# Zymomonas mobilis Proline--tRNA ligase (proS)

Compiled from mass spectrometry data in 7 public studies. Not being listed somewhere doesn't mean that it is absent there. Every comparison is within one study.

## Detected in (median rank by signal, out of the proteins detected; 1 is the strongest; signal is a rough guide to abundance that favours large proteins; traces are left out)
- cultured cells; #130 of 1500 (7 studies, 100 to 240)

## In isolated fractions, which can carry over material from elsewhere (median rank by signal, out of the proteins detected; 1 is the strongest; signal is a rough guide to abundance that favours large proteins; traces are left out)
- cultured cells, culture medium; #230 of 1200 (1 study)

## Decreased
- cellobiose-adapted growth vs glucose growth — extracellular fraction (culture supernatant) of Zymomonas mobilis ZM4 expressing Caulobacter crescentus glycosyl hydrolase GH3 — 1.8× (n=3)
- sucrose-adapted growth vs glucose growth — extracellular fraction (culture supernatant) of Zymomonas mobilis ZM4 expressing Caulobacter crescentus glycosyl hydrolase GH3 — 2.1× (n=3)
- 100% hydrolysate vs minimal medium — Zymomonas mobilis ZM4 cultures grown anaerobically — 1.5× (n=3)